CHLRE_01g004400v5 – Expressed protein of unknown function, Chlamydomonas reinhardtii

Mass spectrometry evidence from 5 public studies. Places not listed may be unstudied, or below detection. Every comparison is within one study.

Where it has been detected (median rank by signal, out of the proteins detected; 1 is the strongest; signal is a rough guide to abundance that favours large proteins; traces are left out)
  cultured cells | no. 1900 of 5400 (4 studies, 1700 to 3200)

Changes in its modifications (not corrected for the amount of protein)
  S126 phosphorylation (CHLRE_01g004400v5): high light for 24 h vs normal light, in Chlamydomonas reinhardtii cells grown photoautotrophically in TP medium (strains CC-124, CC-125 and CC-4375 IFT46::YFP): 2.5x lower (n=12)
  S59 phosphorylation (CHLRE_01g004400v5): high light for 24 h vs normal light, in Chlamydomonas reinhardtii cells grown photoautotrophically in TP medium (strains CC-124, CC-125 and CC-4375 IFT46::YFP): 1.8x lower (n=12)